## Amuc_1144 (Uncharacterized protein), Akkermansia muciniphila

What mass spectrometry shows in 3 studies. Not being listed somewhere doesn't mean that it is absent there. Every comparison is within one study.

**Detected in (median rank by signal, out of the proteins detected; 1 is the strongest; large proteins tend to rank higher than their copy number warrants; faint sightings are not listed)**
- cultured cells — #480 of 1100 (2 studies, 470 to 490)

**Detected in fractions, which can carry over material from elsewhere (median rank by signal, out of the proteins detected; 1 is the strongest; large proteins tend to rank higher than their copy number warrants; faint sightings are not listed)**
- cultured cells, extracellular vesicles — #160 of 1200 (1 study)

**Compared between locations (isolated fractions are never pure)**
- extracellular vesicles vs EV-free supernatant, in secreted fractions of Akkermansia muciniphila culture medium: 13-fold higher (n=3)